**COMT, Catechol O-methyltransferase in Homo sapiens [P21964] (entries 1 to 278 of 1113)**

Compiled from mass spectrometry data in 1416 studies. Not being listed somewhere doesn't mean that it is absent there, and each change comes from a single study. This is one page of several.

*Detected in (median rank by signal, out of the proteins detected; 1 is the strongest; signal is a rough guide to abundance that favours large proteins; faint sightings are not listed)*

- mammary xenograft tumor (Homo sapiens with Mus musculus): #140 of 8100 (1 study)
- prostate cancer organoids: #140 of 7100 (1 study)
- skin organoid epidermis: #140 of 7100 (1 study)
- intestinal organoid monolayers (Homo sapiens with microbial community): #190 of 6300 (1 study)
- SU.86.86 cells: #220 of 7900 (1 study)
- patient-derived glioblastoma cells: #160 of 4100 (1 study)
- SK-BR-3 cells: #180 of 5600 (3 studies, 180 to 280)
- SCaBER cells: #180 of 5400 (1 study)
- organotypic epidermis: #210 of 6700 (1 study)
- mature monocyte-derived dendritic cells (Homo sapiens with human herpesvirus 1): #170 of 3800 (1 study)
- pancreatic cancer cell lines: #160 of 3500 (1 study)
- QH cells: #160 of 3500 (1 study)
- SEM cells: #260 of 8100 (1 study)
- colorectal cancer organoids: #200 of 4600 (4 studies, 150 to 330)
- AML blasts: #220 of 5800 (2 studies, 220 to 230)
- monocyte-derived mature dendritic cells (Homo sapiens with Human alphaherpesvirus 2): #180 of 3900 (1 study)
- valve interstitial cells: #260 of 7600 (1 study)
- BJ fibroblasts: #150 of 2500 (1 study)
- RH36 cells: #200 of 4300 (1 study)
- 451Lu cells: #200 of 4000 (1 study)
- monocyte-derived mature dendritic cells: #200 of 3900 (1 study)
- MCF7-TR cells: #180 of 3100 (1 study)
- peripheral blood leukemia cells: #250 of 5600 (3 studies, 230 to 320)
- monocyte-derived mature dendritic cells (Homo sapiens with Human alphaherpesvirus 1): #210 of 3900 (1 study)
- BLM cells: #320 of 7700 (1 study)
- mature monocyte-derived dendritic cells: #220 of 3800 (1 study)
- ME-1 cells: #270 of 5800 (1 study)
- pancreatic ductal adenocarcinoma xenograft (Homo sapiens with Mus musculus): #190 of 2800 (1 study)
- myospheres: #180 of 2500 (1 study)
- mature monocyte-derived dendritic cells (Homo sapiens with human herpesvirus 2): #230 of 3800 (1 study)
- leukemic stem/progenitor cells: #320 of 7800 (1 study)
- placenta barrier model: #310 of 7000 (1 study)
- Hs 578T cells: #290 of 5800 (1 study)
- peripheral blood AML blasts: #290 of 5500 (1 study)
- mobilized peripheral blood CD34+ cells: #360 of 8300 (1 study)
- CD34+ bone marrow cells: #260 of 4100 (1 study)
- OE33 cells: #270 of 4600 (2 studies, 110 to 430)
- LNCaP AI cells: #330 of 6700 (1 study)
- amniotic fluid cells: #210 of 2700 (1 study)
- NCI-H1568 cells: #350 of 7200 (1 study)
- THP-1 cells (Homo sapiens with Mycobacterium marinum): #230 of 3100 (1 study)
- HPAF-II cells: #220 of 2700 (3 studies, 120 to 510)
- acute myeloid leukemia cells: #290 of 4300 (1 study)
- proximal tubular epithelial cells: #360 of 6400 (1 study)
- 3D intestinal model (Homo sapiens with Entamoeba histolytica): #160 of 1200 (1 study)
- jejunal enteroids: #380 of 6700 (1 study)
- AML cells: #360 of 6000 (3 studies, 330 to 790)
- LNCaP cells: #340 of 5000 (8 studies, middle half 280 to 890)
- HBLAK cells: #240 of 2400 (1 study)
- lung microvascular endothelial cells: #330 of 4600 (1 study)
- anterior lens capsule: #360 of 5500 (1 study)
- HSMM-C3 cells: #310 of 4100 (1 study)
- VCaP cells: #390 of 6300 (2 studies, 220 to 560)
- air-liquid interface bronchial epithelial cultures (Homo sapiens with Rhinovirus C): #220 of 1900 (1 study)
- intestinal epithelial cell monolayers: #380 of 5500 (1 study)
- SQ20B cells: #290 of 3200 (1 study)
- THP-1 macrophages: #330 of 4000 (10 studies, middle half 260 to 360)
- Tig120 fibroblasts: #310 of 3500 (1 study)
- COR-L24 cells: #490 of 8500 (1 study)
- bone marrow mesenchymal stromal cells: #380 of 4800 (2 studies, 360 to 400)
- HFFF-TERT fibroblasts (Homo sapiens with human cytomegalovirus): #420 of 5800 (1 study)
- SK-MEL-2 cells: #450 of 6600 (1 study)
- hepatic stellate cells: #450 of 6400 (1 study)
- enteroids: #450 of 6300 (1 study)
- iris: #300 of 2800 (1 study)
- RT-112 cells: #290 of 2600 (2 studies, 280 to 300)
- monocyte-derived macrophages: #360 of 3900 (10 studies, middle half 320 to 610)
- 22Rv1 cells: #420 of 5100 (8 studies, middle half 370 to 650)
- brown adipocytes: #320 of 3100 (1 study)
- tear fluid and conjunctival cells: #190 of 1100 (1 study)
- H4 cells: #420 of 5100 (1 study)
- peripheral blood leukocytes: #380 of 4100 (1 study)
- skin tumor: #480 of 6500 (1 study)
- patient-derived tumoroids: #480 of 6600 (1 study)
- retinal pigment epithelium: #500 of 7100 (1 study)
- iPSC-derived endothelial cells: #490 of 6700 (1 study)
- BT-474 cells: #460 of 5800 (4 studies, 210 to 1900)
- N/TERT-1 keratinocytes: #500 of 6900 (1 study)
- THP-1 cells: #400 of 4200 (18 studies, middle half 280 to 560)
- MDA-MB-415 cells: #390 of 4000 (1 study)
- HSC-6 cells: #350 of 3200 (1 study)
- HFF-1 cells (Homo sapiens with Monkeypox virus): #340 of 3000 (1 study)
- myoblasts (Homo sapiens with Zika virus): #350 of 3300 (1 study)
- SK-MEL-28 cells: #520 of 7000 (2 studies, 210 to 830)
- hepatocytes: #370 of 3500 (7 studies, 250 to 810)
- adrenal gland: #500 of 6300 (3 studies, 330 to 5100)
- alveolar type 2 epithelial cells: #320 of 2600 (1 study)
- THP-1 macrophages (Homo sapiens with Vaccinia virus): #540 of 7200 (1 study)
- adrenal medulla: #310 of 2400 (1 study)
- HGEK-16 gingival keratinocytes: #350 of 3100 (1 study)
- hepatocyte spheroids: #360 of 3200 (3 studies, 240 to 780)
- cancer-associated fibroblasts: #530 of 6700 (2 studies, 140 to 920)
- liver spheroids: #390 of 3700 (2 studies, 380 to 400)
- dermal fibroblasts: #480 of 5300 (10 studies, middle half 350 to 910)
- HT-29 cells: #560 of 7500 (5 studies, 300 to 1300)
- craniopharyngioma: #390 of 3600 (1 study)
- bone marrow mesenchymal progenitor cells: #390 of 3500 (1 study)
- HGEK-16 gingival keratinocytes (Homo sapiens with Aggregatibacter aphrophilus with Aggregatibacter actinomycetemcomitans): #380 of 3300 (1 study)
- K562 cells: #510 of 5900 (24 studies, middle half 330 to 850)
- tear fluid: #350 of 2700 (6 studies, 210 to 500)
- BxPC-3 cells: #390 of 3300 (3 studies, 390 to 1200)
- Mast97 cells: #630 of 8700 (1 study)
- ML-2 cells: #510 of 5800 (1 study)
- RS4;11 cells: #520 of 5800 (1 study)
- SK-MEL-147 cells: #610 of 8000 (1 study)
- HGEK-16 gingival keratinocytes (Homo sapiens with Aggregatibacter aphrophilus): #390 of 3300 (1 study)
- esophagus: #400 of 3400 (5 studies, 380 to 2700)
- HGEK-16 gingival keratinocytes (Homo sapiens with Aggregatibacter actinomycetemcomitans): #400 of 3300 (1 study)
- epidermis of skin equivalent: #420 of 3700 (1 study)
- mesangial cells: #570 of 6800 (1 study)
- urinary bladder: #390 of 3100 (2 studies, 270 to 500)
- internal thoracic artery endothelial cells: #380 of 3000 (1 study)
- bone marrow: #440 of 3800 (2 studies, 350 to 530)
- LGG275 astrocytoma cells: #520 of 5300 (1 study)
- SW1710 cells: #360 of 2500 (1 study)
- LS180 cells: #760 of 11000 (1 study)
- endothelial cells: #490 of 4300 (1 study)
- Calu-3 cells (Homo sapiens with Severe acute respiratory syndrome coronavirus 2): #640 of 7400 (4 studies, 430 to 910)
- myotubes: #380 of 2500 (3 studies, 260 to 1200)
- bile duct: #510 of 4600 (1 study)
- low-grade serous ovarian cancer cells: #440 of 3400 (1 study)
- QBI-293 cells: #630 of 7000 (1 study)
- circulating osteoprogenitor cells: #400 of 2900 (1 study)
- A431 cells: #610 of 6200 (4 studies, 230 to 1400)
- testicular peritubular cells: #390 of 2600 (2 studies, 350 to 440)
- liver metastasis: #660 of 7000 (1 study)
- nasal epithelium ALI culture: #520 of 4300 (1 study)
- Calu-3 cells: #680 of 7400 (2 studies, 680 to 690)
- epithelial cells: #420 of 2900 (1 study)
- OMM2.5 cells: #460 of 3400 (1 study)
- bone marrow stromal stem cells: #480 of 3700 (1 study)
- CuFi-5 cells: #480 of 3700 (1 study)
- EBC-1 cells: #570 of 5000 (2 studies, 310 to 830)
- head and neck squamous cell carcinoma tumor: #770 of 9200 (1 study)
- astrocytes (Homo sapiens with Severe acute respiratory syndrome coronavirus 2): #600 of 5600 (1 study)
- synovial membrane: #670 of 7000 (1 study)
- RERF-LC-KJ cells: #460 of 3300 (1 study)
- astrocytes (Homo sapiens with Human immunodeficiency virus 1 with Severe acute respiratory syndrome coronavirus 2): #610 of 5600 (1 study)
- 3D intestinal model: #270 of 1100 (1 study)
- dental pulp stem cells: #540 of 4400 (1 study)
- skeletal muscle myotubes: #480 of 3400 (2 studies, 400 to 550)
- amnion: #380 of 2100 (1 study)
- MV4-11 cells: #660 of 6300 (6 studies, 450 to 1100)
- MCF-7 cells: #530 of 4100 (36 studies, middle half 280 to 820)
- luminal progenitor cells: #630 of 5800 (1 study)
- LS1034 cells: #740 of 7900 (1 study)
- meibomian gland carcinoma cells: #510 of 3800 (1 study)
- MDA-MB-468 cells: #620 of 5600 (5 studies, 380 to 830)
- liver: #570 of 4600 (20 studies, middle half 400 to 980)
- ocular surface: #330 of 1600 (1 study)
- glioblastoma cells: #500 of 3600 (7 studies, 300 to 1100)
- CD34+ hematopoietic stem/progenitor cells: #700 of 7000 (1 study)
- prostate cancer cells: #710 of 7100 (3 studies, 670 to 1400)
- BT-20 cells: #660 of 6000 (2 studies, 600 to 720)
- epiretinal membrane: #290 of 1200 (1 study)
- bronchial epithelial cells (Homo sapiens with Severe acute respiratory syndrome-related coronavirus): #630 of 5400 (1 study)
- Kasumi-1 cells: #620 of 5200 (2 studies)
- OE19 cells: #490 of 3200 (1 study)
- U-87 MG cells: #620 of 5200 (4 studies, 220 to 1300)
- PL-21 cells: #650 of 5700 (1 study)
- coronary artery endothelial cells: #540 of 3900 (4 studies, 110 to 1900)
- monocytes (Homo sapiens with Zika virus): #460 of 2800 (1 study)
- HL-60 cells: #580 of 4600 (6 studies, 270 to 940)
- MOLM-13 cells: #600 of 4800 (4 studies, 49 to 880)
- WI-38 cells: #440 of 2500 (1 study)
- PLB-985 cells: #670 of 5900 (1 study)
- MKN cells: #410 of 2200 (1 study)
- D283 Med cells: #850 of 9600 (1 study)
- articular chondrocytes: #740 of 7200 (1 study)
- JSQ-3 cells: #500 of 3300 (1 study)
- monocytes: #470 of 2900 (4 studies, 340 to 1300)
- BT40 cells: #600 of 4600 (1 study)
- nasal epithelium ALI culture (Homo sapiens with Severe acute respiratory syndrome coronavirus 2): #580 of 4300 (1 study)
- bronchial epithelial cells (Homo sapiens with Severe acute respiratory syndrome coronavirus 2): #650 of 5400 (1 study)
- EGI-1 cells: #670 of 5800 (1 study)
- tumor-associated macrophages: #600 of 4700 (2 studies, 320 to 880)
- jejunal mucosa: #710 of 6400 (1 study)
- keratinocytes: #570 of 4100 (6 studies, 260 to 1200)
- NUGC cells: #420 of 2200 (1 study)
- ARPE-19 cells: #730 of 6600 (2 studies, 380 to 1100)
- KGN cells: #580 of 4100 (3 studies, 360 to 610)
- hair shaft: #190 of 440 (1 study)
- HPNE cells: #640 of 4900 (1 study)
- thoracic aorta: #750 of 6800 (1 study)
- HepG2 cells: #700 of 5800 (21 studies, middle half 510 to 750)
- retina: #580 of 4100 (2 studies, 420 to 740)
- bronchial epithelial cells: #620 of 4600 (2 studies, 580 to 660)
- NCI-H1975 cells: #680 of 5500 (2 studies, 560 to 800)
- OCI-AML3 cells: #610 of 4300 (3 studies, 520 to 800)
- sensorimotor cortex: #520 of 3200 (1 study)
- pancreatic duct-like organoids: #670 of 5200 (2 studies, 460 to 870)
- breast: #710 of 5900 (3 studies, 410 to 1000)
- HMEC-1 cells: #540 of 3300 (1 study)
- MAST109 cells: #870 of 8700 (1 study)
- high-grade glioma: #550 of 3500 (2 studies, 430 to 660)
- NB4 cells: #660 of 4900 (2 studies, 510 to 810)
- THP-1 cells (Homo sapiens with Semliki Forest virus): #660 of 4900 (1 study)
- HPAC cells: #460 of 2400 (3 studies, 440 to 530)
- HT-1080 cells: #770 of 6600 (4 studies, 720 to 1100)
- CD4+ CAR-T cells: #680 of 5100 (1 study)
- MRC-5 cells (Homo sapiens with Simian adenovirus Y25 with Severe acute respiratory syndrome coronavirus 2): #730 of 5900 (1 study)
- low-density neutrophils: #540 of 3200 (1 study)
- HMC3 cells: #860 of 8100 (2 studies, 640 to 1100)
- aortic valve: #590 of 3800 (1 study)
- GP2d cells: #750 of 6200 (1 study)
- mesenchymal stem cells: #660 of 4800 (4 studies, 390 to 960)
- UPMM2 cells: #530 of 3000 (1 study)
- brain microvascular endothelial cells: #680 of 4900 (5 studies, 510 to 1100)
- KG-1a cells: #760 of 6000 (1 study)
- OCI-AML2 cells: #710 of 5200 (2 studies, 680 to 730)
- LM3 cells: #710 of 5300 (1 study)
- osteoblasts: #830 of 7100 (1 study)
- C3A cells: #580 of 3400 (1 study)
- lung: #560 of 3200 (10 studies, middle half 420 to 850)
- SW1990 cells: #830 of 7000 (1 study)
- A549 cells (Homo sapiens with Influenza B virus): #730 of 5300 (1 study)
- Ishikawa cells: #730 of 5400 (2 studies, 360 to 1100)
- KG-1 cells: #780 of 6000 (1 study)
- granulosa cells: #640 of 4000 (4 studies, 240 to 2600)
- blood: #590 of 3400 (1 study)
- BJ-5ta cells: #810 of 6400 (1 study)
- HUVEC: #810 of 6300 (6 studies, 270 to 1500)
- N/TERT keratinocytes: #700 of 4700 (1 study)
- middle temporal gyrus: #580 of 3200 (1 study)
- HUVEC-CS cells: #790 of 5900 (1 study)
- bronchoalveolar lavage fluid: #580 of 3200 (2 studies, 480 to 680)
- DLD-1 cells: #670 of 4200 (8 studies, middle half 570 to 880)
- A-498 cells: #750 of 5300 (2 studies, 740 to 760)
- olfactory neuroepithelial cells: #560 of 2900 (1 study)
- HCC1937 cells: #660 of 4100 (1 study)
- Hep3B2.1-7 cells: #850 of 6600 (1 study)
- LPS141 cells: #850 of 6600 (1 study)
- fibroblasts: #790 of 5700 (6 studies, 520 to 2900)
- prostate: #530 of 2500 (3 studies, 520 to 920)
- kidney tubulointerstitium: #870 of 6800 (1 study)
- lung tumor: #730 of 4700 (5 studies, 440 to 2000)
- KCNR cells: #990 of 8700 (1 study)
- HEL92.1.7 cells: #810 of 5800 (1 study)
- choroid plexus organoids: #850 of 6300 (1 study)
- H441 cells: #930 of 7600 (3 studies, 500 to 1300)
- ovary: #640 of 3600 (2 studies, 580 to 710)
- fibroblasts (Homo sapiens with human cytomegalovirus): #870 of 6600 (1 study)
- cardiac fibroblasts: #610 of 3200 (2 studies, 560 to 650)
- RCC4 cells: #860 of 6300 (1 study)
- low-grade serous ovarian carcinoma cell lines: #810 of 5500 (1 study)
- SF188 cells: #570 of 2800 (1 study)
- kidney tubular epithelial cells: #1100 of 9200 (1 study)
- LS174T cells: #760 of 4700 (2 studies, 680 to 830)
- nasal secretions: #410 of 1400 (1 study)
- AC16 cells: #890 of 6500 (2 studies, 550 to 1200)
- iPSC-derived retinal pigment epithelium: #970 of 7600 (1 study)
- WPMY-1 cells: #620 of 3100 (1 study)
- cultured cancer cells: #1000 of 8300 (1 study)
- skin fibroblasts: #720 of 4100 (8 studies, middle half 480 to 1200)
- 3D bone model: #650 of 3300 (1 study)
- RPE1 cells: #700 of 3800 (4 studies, 600 to 900)
- thyroid gland: #710 of 4000 (3 studies, 590 to 1300)
- TEX cells: #930 of 6800 (1 study)
- anus: #570 of 2600 (1 study)
- epidermis: #520 of 2100 (4 studies, 280 to 710)
- U1 cells (Homo sapiens with Human immunodeficiency virus 1): #910 of 6400 (1 study)
- HaCaT cells: #570 of 2500 (9 studies, middle half 470 to 790)
- OPM-2 cells: #1000 of 8100 (1 study)
- SCC61 cells: #660 of 3300 (1 study)
- sonicate fluid: #610 of 2700 (1 study)
- BT-549 cells: #980 of 7000 (3 studies, 620 to 2600)
- aortic smooth muscle cells: #850 of 5300 (1 study)
- Caco-2 cells (Homo sapiens with Severe acute respiratory syndrome coronavirus 2): #840 of 5100 (4 studies, 260 to 1500)
- limbal epithelial stem cells: #750 of 4100 (1 study)
- OCI-AML5 cells: #900 of 5900 (1 study)
- HFF cells infected with parasites (Toxoplasma gondii with Homo sapiens): #750 of 4000 (1 study)
- IMR-32 cells: #670 of 3200 (1 study)
- iPSC-derived macrophages: #800 of 4500 (4 studies, 300 to 1500)
- HCA2 fibroblasts: #530 of 2000 (1 study)
- tumor pericytes: #890 of 5600 (1 study)
- pancreatic stellate cells: #780 of 4200 (1 study)
- UPMM3 cells: #680 of 3200 (1 study)
- liver sinusoidal endothelial cells: #990 of 6800 (1 study)